## Zfp825 – Zinc finger protein 825, Mus musculus

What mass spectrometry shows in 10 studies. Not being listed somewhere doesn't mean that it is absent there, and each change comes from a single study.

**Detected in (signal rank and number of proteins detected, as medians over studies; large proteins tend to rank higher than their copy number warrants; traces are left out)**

  IMG microglial cells  #1000 of 8100 (1 study)
  bone marrow inflammatory monocytes  #3500 of 6700 (1 study)
  CD4+ T cells  #4000 of 7400 (3 studies, 2800 to 4600)
  Th2 cells  #4000 of 7100 (1 study)
  blood progenitor cells  #4400 of 8300 (1 study)
  posterior presomitic mesoderm  #4700 of 7400 (1 study)
  embryonic stem cells  #4700 of 7200 (1 study)
  somites  #5200 of 7800 (1 study)
  anterior presomitic mesoderm  #5100 of 7500 (1 study)

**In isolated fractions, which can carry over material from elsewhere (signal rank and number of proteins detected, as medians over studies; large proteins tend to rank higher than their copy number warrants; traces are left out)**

  embryonic stem cells, chromatin  #1500 of 7900 (1 study)

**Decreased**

  primary CD4+ T cells from mice transduced with an empty vector | CD3/CD28 activation for 24 h vs non-stimulated, empty vector | 1.5× (n=4)
  primary CD4+ T cells from mice transduced with an empty vector | CD3/CD28 activation for 48 h vs non-stimulated, empty vector | 1.6× (n=4)